Title: Mus musculus Acetyl-Coenzyme A acetyltransferase 3 (Acat3) [Q80X81]

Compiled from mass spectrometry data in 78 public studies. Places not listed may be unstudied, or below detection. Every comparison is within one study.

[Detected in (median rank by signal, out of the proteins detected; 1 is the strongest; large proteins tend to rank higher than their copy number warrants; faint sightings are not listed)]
  liver: rank 320 of 4800 (48 studies, middle half 150 to 1100)
  gonadal adipose tissue: rank 530 of 6400 (1 study)
  subcutaneous white adipose tissue: rank 580 of 6100 (1 study)
  nucleus pulposus: rank 620 of 4300 (1 study)
  somites: rank 840 of 7800 (1 study)
  astrocytes: rank 760 of 6200 (1 study)
  posterior presomitic mesoderm: rank 880 of 7800 (1 study)
  anterior presomitic mesoderm: rank 880 of 7800 (1 study)
  embryonic cerebral cortex: rank 760 of 5300 (1 study)
  thalamus: rank 1400 of 8800 (1 study)
  ear dermis: rank 680 of 2000 (1 study)
  hepatocytes: rank 1100 of 3600 (2 studies, 200 to 1900)
  large intestine: rank 1500 of 7300 (1 study)
  back skin dermis: rank 880 of 1900 (1 study)
  kidney: rank 1700 of 7300 (6 studies, 520 to 5100)
  lens fiber cells: rank 1200 of 2300 (1 study)
  testis: rank 2700 of 8900 (2 studies, 1700 to 3700)
  kidney tubules: rank 2400 of 6100 (2 studies, 2200 to 2600)
  glomerulus: rank 2700 of 7400 (2 studies, 1200 to 4200)
  bone marrow: rank 2500 of 6200 (1 study)
  stomach: rank 2700 of 7100 (1 study)
  small intestine: rank 2600 of 5200 (1 study)
  blood basophils: rank 2300 of 3700 (1 study)
  cultured hippocampal neurons: rank 2600 of 4400 (1 study)
  skeletal muscle: rank 2400 of 3600 (1 study)
  heart: rank 2700 of 4300 (2 studies, 2500 to 2900)
  dentate gyrus: rank 3200 of 4700 (1 study)
  nucleus accumbens: rank 3400 of 5400 (1 study)
  retina: rank 4000 of 5800 (1 study)
  hypothalamus: rank 4200 of 6000 (1 study)

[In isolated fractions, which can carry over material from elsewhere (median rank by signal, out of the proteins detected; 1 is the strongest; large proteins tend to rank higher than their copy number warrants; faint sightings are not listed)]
  liver, post-nuclear supernatant: rank 110 of 3800 (1 study)
  liver, nuclear extract: rank 500 of 6500 (1 study)
  liver, extracellular vesicles: rank 260 of 1400 (1 study)
  liver, extracellular matrix: rank 750 of 2800 (1 study)
  MH-S cells, extracellular vesicles: rank 960 of 4300 (1 study)

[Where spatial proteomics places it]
  cytoplasm: liver

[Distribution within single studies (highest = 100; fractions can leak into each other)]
  liver 100, kidney 18, brain 17
  liver 100, kidney 26, brain 16
  liver 100, gonadal adipose tissue 52, subcutaneous white adipose tissue 47, kidney 23, down to heart 5

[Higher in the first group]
  5 days after Trypanosoma brucei brucei infection vs before infection, in haptoglobin-knockout mice, in blood plasma of haptoglobin-knockout mice: quantified only in Hp-/-, infected (n=4)
  4 weeks vs 1 week of age, in brain of C57BL/6J mice: quantified only in 4 weeks (n=9)
  8 weeks vs 4 weeks of age, in brain of C57BL/6J mice: 1.6-fold (n=10)
  Lrrc58 siRNA A vs scramble siRNA, in primary hepatocytes isolated from mouse liver, cultured: 1.3-fold (n=5)
  4 weeks vs 1 week of age, in kidney of C57BL/6J mice: 3.4-fold (n=10)
  4 weeks vs 1 week of age, in liver of C57BL/6J mice: 2.9-fold (n=10)
  450 mOsm/l medium vs 350 mOsm/l control, both at 37 °C, in quiescent primary lung fibroblasts from mice, grown to confluence in culture: 1.6-fold (n=2)
  32 °C vs 37 °C, both in 350 mOsm/l medium, in quiescent primary lung fibroblasts from mice, grown to confluence in culture: 1.5-fold (n=2)

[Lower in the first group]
  12 weeks high-fat diet vs chow diet, in wild type, in brown adipose tissue of mice: 1.6-fold (n=4)
  hepatocyte Tsc1 knockout with RagA GTP vs wild type, in livers of adult female mice after 24 h fasting: 1.5-fold (n=4)

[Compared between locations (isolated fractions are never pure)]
  kidney vs brain, in Mus musculus: 1.6-fold higher (n=2)
  kidney vs liver, ZT4, in Mus musculus nuclear extract: 15-fold lower (n=3)
  kidney vs liver, ZT7, in Mus musculus nuclear extract: 22-fold lower (n=3)
  kidney vs liver, ZT10, in Mus musculus nuclear extract: 33-fold lower (n=3)
  lobule layer 8 vs lobule layer 1, in hepatocytes sorted by CD73 and E-cadherin from mouse liver: 2.1-fold higher (n=5)
  liver vs brain, in Mus musculus: 5.8-fold higher (n=2)
  pericentric heterochromatin vs whole nuclei, liver, in Mus musculus liver: quantified only in liver nuclei (n=3)
  liver vs brain, in Mus musculus: 6.2-fold higher (n=2)
  lung vs liver, in Mus musculus membranes: quantified only in Liver untreated (n=3)
  lung vs liver, ZT7, in Mus musculus nuclear extract: quantified only in Liver ZT7 (n=3)
  lung vs liver, ZT10, in Mus musculus nuclear extract: quantified only in Liver ZT10 (n=3)